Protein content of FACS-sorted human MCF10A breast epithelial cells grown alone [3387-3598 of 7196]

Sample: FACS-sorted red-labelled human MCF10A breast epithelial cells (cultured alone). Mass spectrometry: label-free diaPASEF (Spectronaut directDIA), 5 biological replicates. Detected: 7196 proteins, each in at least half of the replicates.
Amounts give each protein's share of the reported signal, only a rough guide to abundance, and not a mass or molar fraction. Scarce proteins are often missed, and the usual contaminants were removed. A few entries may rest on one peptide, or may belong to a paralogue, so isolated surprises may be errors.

rank	gene	name	amount (ppm)	found in
3387	ZNF687	Zinc finger protein 687	33	5/5
3388	RB1	Retinoblastoma-associated protein	33	5/5
3389	ANAPC1	Anaphase-promoting complex subunit 1	32	5/5
3390	ZNG1F/ZNG1C/ZNG1E/…	Zinc-regulated GTPase metalloprotein activator 1F	32	5/5
3391	ACAP2	Arf-GAP with coiled-coil, ANK repeat and PH domain-containing protein 2	32	5/5
3392	TARBP1	tRNA (guanosine(18)-2'-O)-methyltransferase TARBP1	32	5/5
3393	PPWD1	Peptidylprolyl isomerase domain and WD repeat-containing protein 1	32	5/5
3394	WDR74	WD repeat-containing protein 74	32	5/5
3395	BBS2	BBSome complex member BBS2	32	5/5
3396	ADAM15	Disintegrin and metalloproteinase domain-containing protein 15	32	5/5
3397	SIK3	Serine/threonine-protein kinase SIK3	32	5/5
3398	CHMP3	Charged multivesicular body protein 3	32	5/5
3399	ANKLE2	Ankyrin repeat and LEM domain-containing protein 2	32	5/5
3400	TRMT11	tRNA (guanine(10)-N(2))-methyltransferase TRMT11	32	5/5
3401	INTS8	Integrator complex subunit 8	32	5/5
3402	GTF2B	Transcription initiation factor IIB	32	5/5
3403	NELFA	Negative elongation factor A	32	5/5
3404	BCKDHB	2-oxoisovalerate dehydrogenase subunit beta, mitochondrial	32	5/5
3405	EMC10	ER membrane protein complex subunit 10	32	5/5
3406	GBP1	Guanylate-binding protein 1	32	5/5
3407	PAXX	Protein PAXX	32	5/5
3408	ZNF593	Zinc finger protein 593	32	5/5
3409	ILVBL	2-hydroxyacyl-CoA lyase 2	32	5/5
3410	MTA3	Metastasis-associated protein MTA3	32	5/5
3411	PAPSS2	Bifunctional 3'-phosphoadenosine 5'-phosphosulfate synthase 2	32	5/5
3412	AHCYL2	Adenosylhomocysteinase 3	32	5/5
3413	CNOT9	CCR4-NOT transcription complex subunit 9	32	5/5
3414	TUSC3	Dolichyl-diphosphooligosaccharide--protein glycosyltransferase subunit TUSC3	32	5/5
3415	H2AX	Histone H2AX	32	5/5
3416	NAPG	Gamma-soluble NSF attachment protein	32	5/5
3417	EPHA1	Ephrin type-A receptor 1	32	4/5
3418	YIPF4	Protein YIPF4	32	5/5
3419	UBR1	E3 ubiquitin-protein ligase UBR1	32	5/5
3420	CLP1	Polyribonucleotide 5'-hydroxyl-kinase Clp1	32	5/5
3421	AKR7L	Aflatoxin B1 aldehyde reductase member 4	32	5/5
3422	XXYLT1	Xyloside xylosyltransferase 1	32	5/5
3423	RWDD4	RWD domain-containing protein 4	32	5/5
3424	MAP1S	Microtubule-associated protein 1S	32	5/5
3425	DUSP3	Dual specificity protein phosphatase 3	32	5/5
3426	SMYD3	Histone-lysine N-methyltransferase SMYD3	32	5/5
3427	SIGIRR	Single Ig IL-1-related receptor	32	5/5
3428	SLC29A1	Equilibrative nucleoside transporter 1	32	5/5
3429	SHLD2	Shieldin complex subunit 2	32	5/5
3430	SNCA	Alpha-synuclein	32	5/5
3431	CBR4	3-oxoacyl-[acyl-carrier-protein] reductase	32	5/5
3432	HSF1	Heat shock factor protein 1	32	5/5
3433	SFXN4	Sideroflexin-4	32	5/5
3434	NDUFB4	NADH dehydrogenase [ubiquinone] 1 beta subcomplex subunit 4	32	5/5
3435	PPFIBP1	Liprin-beta-1	32	5/5
3436	GTPBP10	GTP-binding protein 10	32	5/5
3437	HTT	Huntingtin	32	5/5
3438	MUC1	Mucin-1	32	5/5
3439	GULP1	PTB domain-containing engulfment adapter protein 1	32	5/5
3440	SORBS3	Vinexin	32	5/5
3441	NELFCD	Negative elongation factor C/D	32	5/5
3442	TMEM9	Proton-transporting V-type ATPase complex assembly regulator TMEM9	32	5/5
3443	GGA1	ADP-ribosylation factor-binding protein GGA1	32	5/5
3444	UFSP2	Ufm1-specific protease 2	32	5/5
3445	PPM1F	Protein phosphatase 1F	32	5/5
3446	AKAP8	A-kinase anchor protein 8	32	5/5
3447	PARL	Presenilin-associated rhomboid-like protein, mitochondrial	32	5/5
3448	METTL13	eEF1A lysine and N-terminal methyltransferase	32	5/5
3449	GOLM1	Golgi membrane protein 1	32	5/5
3450	SMAD5	Mothers against decapentaplegic homolog 5	32	5/5
3451	GSDMD	Gasdermin-D	32	5/5
3452	CDC42BPA	Serine/threonine-protein kinase MRCK alpha	31	5/5
3453	NUMBL	Numb-like protein	31	5/5
3454	URB1	Nucleolar pre-ribosomal-associated protein 1	31	5/5
3455	MARK2	Serine/threonine-protein kinase MARK2	31	5/5
3456	HLCS	Biotin--protein ligase	31	5/5
3457	BUD23	18S rRNA (guanine-N(7))-methyltransferase	31	5/5
3458	LSG1	Large subunit GTPase 1 homolog	31	5/5
3459	ARRB1	Beta-arrestin-1	31	5/5
3460	TEAD1	Transcriptional enhancer factor TEF-1	31	5/5
3461	SEL1L	Protein sel-1 homolog 1	31	5/5
3462	ACP2	Lysosomal acid phosphatase	31	5/5
3463	CCDC134	Coiled-coil domain-containing protein 134	31	5/5
3464	ABHD11	sn-1-specific diacylglycerol lipase ABHD11	31	5/5
3465	ZBTB8OS	Protein archease	31	5/5
3466	PAFAH1B2	Platelet-activating factor acetylhydrolase IB subunit alpha2	31	5/5
3467	ZNHIT2	Zinc finger HIT domain-containing protein 2	31	5/5
3468	DHRS1	Dehydrogenase/reductase SDR family member 1	31	5/5
3469	MTFP1	Mitochondrial fission process protein 1	31	5/5
3470	QRSL1	Glutamyl-tRNA(Gln) amidotransferase subunit A, mitochondrial	31	5/5
3471	DCK	Deoxycytidine kinase	31	5/5
3472	CLMP	CXADR-like membrane protein	31	5/5
3473	ARL2BP	ADP-ribosylation factor-like protein 2-binding protein	31	5/5
3474	PRCC	Proline-rich protein PRCC	31	5/5
3475	MTR	Methionine synthase	31	5/5
3476	FIBP	Acidic fibroblast growth factor intracellular-binding protein	31	5/5
3477	REL	Proto-oncogene c-Rel	31	5/5
3478	COQ8B	Atypical kinase COQ8B, mitochondrial	31	5/5
3479	CRELD2	Protein disulfide isomerase CRELD2	31	5/5
3480	UGT8	2-hydroxyacylsphingosine 1-beta-galactosyltransferase	31	5/5
3481	ARID1A	AT-rich interactive domain-containing protein 1A	31	5/5
3482	XRN1	5'-3' exoribonuclease 1	31	5/5
3483	MARK3	MAP/microtubule affinity-regulating kinase 3	31	5/5
3484	TBC1D24	TBC1 domain family member 24	31	5/5
3485	MOB1B/MOB1A	MOB kinase activator 1B	31	5/5
3486	GOLT1B	Vesicle transport protein GOT1B	31	5/5
3487	ASH2L	Set1/Ash2 histone methyltransferase complex subunit ASH2	31	5/5
3488	EXD2	Exonuclease 3'-5' domain-containing protein 2	31	5/5
3489	PLSCR3	Phospholipid scramblase 3	31	5/5
3490	ACBD5	Acyl-CoA-binding domain-containing protein 5	31	5/5
3491	ZNF346	Zinc finger protein 346	31	5/5
3492	SEPTIN8	Septin-8	31	5/5
3493	MMAB	Corrinoid adenosyltransferase MMAB	31	5/5
3494	ACTG1	Actin, cytoplasmic 2	31	5/5
3495	CSTF2T	Cleavage stimulation factor subunit 2 tau variant	31	5/5
3496	MAPRE2	Microtubule-associated protein RP/EB family member 2	31	5/5
3497	CLIP1	CAP-Gly domain-containing linker protein 1	31	5/5
3498	UEVLD	Ubiquitin-conjugating enzyme E2 variant 3	31	5/5
3499	MTIF3	Translation initiation factor IF-3, mitochondrial	31	5/5
3500	FASTKD1	FAST kinase domain-containing protein 1, mitochondrial	31	5/5
3501	PRKD2	Serine/threonine-protein kinase D2	31	5/5
3502	INTS4	Integrator complex subunit 4	31	5/5
3503	TMEM19	Transmembrane protein 19	31	5/5
3504	MRPS17	Small ribosomal subunit protein uS17m	31	5/5
3505	OTULIN	Ubiquitin thioesterase otulin	31	5/5
3506	PAK4	Serine/threonine-protein kinase PAK 4	31	5/5
3507	UBIAD1	UbiA prenyltransferase domain-containing protein 1	30	5/5
3508	APOOL	MICOS complex subunit MIC27	30	5/5
3509	SMDT1	Essential MCU regulator, mitochondrial	30	5/5
3510	STX18	Syntaxin-18	30	5/5
3511	DOCK9	Dedicator of cytokinesis protein 9	30	5/5
3512	UQCC5	Ubiquinol-cytochrome c reductase complex assembly factor 5	30	5/5
3513	RAF1	RAF proto-oncogene serine/threonine-protein kinase	30	5/5
3514	RSBN1	Lysine-specific demethylase 9	30	5/5
3515	KDELR1/KDELR2	ER lumen protein-retaining receptor 1	30	5/5
3516	KIFBP	KIF-binding protein	30	5/5
3517	IKBKG	NF-kappa-B essential modulator	30	5/5
3518	HAUS6	HAUS augmin-like complex subunit 6	30	5/5
3519	UPF2	Regulator of nonsense transcripts 2	30	5/5
3520	GOSR1	Golgi SNAP receptor complex member 1	30	5/5
3521	STRN	Striatin	30	5/5
3522	ZYG11B	Protein zyg-11 homolog B	30	5/5
3523	PIK3C3	Phosphatidylinositol 3-kinase catalytic subunit type 3	30	5/5
3524	TMEM41B	Transmembrane protein 41B	30	5/5
3525	DHRS7B	Dehydrogenase/reductase SDR family member 7B	30	5/5
3526	UBE2R2	Ubiquitin-conjugating enzyme E2 R2	30	5/5
3527	ARAP1	Arf-GAP with Rho-GAP domain, ANK repeat and PH domain-containing protein 1	30	5/5
3528	BCAS2	Pre-mRNA-splicing factor SPF27	30	5/5
3529	OCRL	Inositol polyphosphate 5-phosphatase OCRL	30	5/5
3530	RABGAP1	Rab GTPase-activating protein 1	30	5/5
3531	RBM12B	RNA-binding protein 12B	30	5/5
3532	HAT1	Histone acetyltransferase type B catalytic subunit	30	5/5
3533	ABLIM3	Actin-binding LIM protein 3	30	5/5
3534	MALT1	Mucosa-associated lymphoid tissue lymphoma translocation protein 1	30	5/5
3535	VMA21	Vacuolar ATPase assembly integral membrane protein VMA21	30	5/5
3536	IKBKB	Inhibitor of nuclear factor kappa-B kinase subunit beta	30	5/5
3537	PALM2AKAP2	PALM2-AKAP2 fusion protein	30	5/5
3538	POGZ	Pogo transposable element with ZNF domain	30	5/5
3539	LIG1	DNA ligase 1	30	5/5
3540	NFIA	Nuclear factor 1 A-type	30	5/5
3541	DDX59	Probable ATP-dependent RNA helicase DDX59	30	5/5
3542	KPNA4	Importin subunit alpha-3	30	5/5
3543	PRC1	Protein regulator of cytokinesis 1	30	4/5
3544	VPS53	Vacuolar protein sorting-associated protein 53 homolog	30	5/5
3545	GTF2F1	General transcription factor IIF subunit 1	30	5/5
3546	SETD3	Actin-histidine N-methyltransferase	30	5/5
3547	MYL1	Myosin light chain 1/3, skeletal muscle isoform	30	5/5
3548	CARNMT1	Carnosine N-methyltransferase	30	5/5
3549	VPS33B	Vacuolar protein sorting-associated protein 33B	30	5/5
3550	PI4KA	Phosphatidylinositol 4-kinase alpha	30	5/5
3551	PICALM	Phosphatidylinositol-binding clathrin assembly protein	30	5/5
3552	PRIM1	DNA primase small subunit	30	5/5
3553	MARCHF5	E3 ubiquitin-protein ligase MARCHF5	30	5/5
3554	TMEM147	BOS complex subunit TMEM147	30	5/5
3555	SLC27A2	Long-chain fatty acid transport protein 2	30	5/5
3556	NRBP1	Nuclear receptor-binding protein	30	5/5
3557	PLD3	5'-3' exonuclease PLD3	30	5/5
3558	BAZ2A	Bromodomain adjacent to zinc finger domain protein 2A	30	5/5
3559	FAHD2A	Oxaloacetate tautomerase FAHD2A, mitochondrial	30	5/5
3560	MICALL1	MICAL-like protein 1	30	5/5
3561	ZFP69B	Zinc finger protein 69 homolog B	30	5/5
3562	ZNF706	Zinc finger protein 706	30	5/5
3563	TMEM223	Transmembrane protein 223	30	5/5
3564	PEX5	Peroxisomal targeting signal 1 receptor	30	5/5
3565	POLR3C	DNA-directed RNA polymerase III subunit RPC3	30	5/5
3566	MAP2K2	Dual specificity mitogen-activated protein kinase kinase 2	30	5/5
3567	SLC6A8	Sodium- and chloride-dependent creatine transporter 1	30	5/5
3568	BECN1	Beclin-1	30	5/5
3569	FERMT2	Fermitin family homolog 2	30	5/5
3570	TRMT6	tRNA (adenine(58)-N(1))-methyltransferase non-catalytic subunit TRM6	30	5/5
3571	FNBP1L	Formin-binding protein 1-like	30	5/5
3572	GLRX2	Glutaredoxin-2, mitochondrial	30	5/5
3573	ASL	Argininosuccinate lyase	29	5/5
3574	METTL15	12S rRNA N(4)-cytidine methyltransferase METTL15	29	5/5
3575	DCTN6	Dynactin subunit 6	29	5/5
3576	APPL2	DCC-interacting protein 13-beta	29	5/5
3577	PPP4R3B	Serine/threonine-protein phosphatase 4 regulatory subunit 3B	29	5/5
3578	SELENOF	Selenoprotein F	29	5/5
3579	DCAF1	DDB1- and CUL4-associated factor 1	29	5/5
3580	CLPTM1L	Lipid scramblase CLPTM1L	29	5/5
3581	PHLDB2	Pleckstrin homology-like domain family B member 2	29	5/5
3582	PHKB	Phosphorylase b kinase regulatory subunit beta	29	5/5
3583	ELK1	ETS domain-containing protein Elk-1	29	4/5
3584	MEST	Mesoderm-specific transcript homolog protein	29	5/5
3585	CDK6	Cyclin-dependent kinase 6	29	5/5
3586	TRAPPC13	Trafficking protein particle complex subunit 13	29	5/5
3587	APH1A	Gamma-secretase subunit APH-1A	29	5/5
3588	NUP43	Nucleoporin Nup43	29	5/5
3589	MTX3	Metaxin-3	29	5/5
3590	LTN1	E3 ubiquitin-protein ligase listerin	29	5/5
3591	ERCC3	General transcription and DNA repair factor IIH helicase/translocase subunit XPB	29	5/5
3592	COL4A6	Collagen alpha-6(IV) chain	29	5/5
3593	MLH1	DNA mismatch repair protein Mlh1	29	5/5
3594	MYH13	Myosin-13	29	5/5
3595	DBI	Acyl-CoA-binding protein	29	5/5
3596	CDH13	Cadherin-13	29	5/5
3597	IGBP1	Immunoglobulin-binding protein 1	29	5/5
3598	DDX28	Probable ATP-dependent RNA helicase DDX28	29	5/5